# SAOUHSC_00960 (5_nucleotid_C domain-containing protein) in Staphylococcus aureus [Q2FZP0]

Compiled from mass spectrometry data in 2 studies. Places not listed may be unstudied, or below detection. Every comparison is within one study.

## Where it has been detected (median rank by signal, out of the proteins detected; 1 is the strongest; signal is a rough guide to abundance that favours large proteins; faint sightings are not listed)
cultured cells: no. 1000 of 1400 (1 study)

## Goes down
Staphylococcus aureus USA300 JE2 strains grown in Mueller-Hinton broth; monensin-resistant mutant 2 vs susceptible parent strain: 1.4x (n=2)
Staphylococcus aureus USA300 JE2 strains grown in Mueller-Hinton broth; monensin-resistant mutant 3 vs susceptible parent strain: 1.3x (n=2)
Staphylococcus aureus USA300 JE2 strains grown in Mueller-Hinton broth; monensin-resistant mutant 4 vs susceptible parent strain: 1.5x (n=2)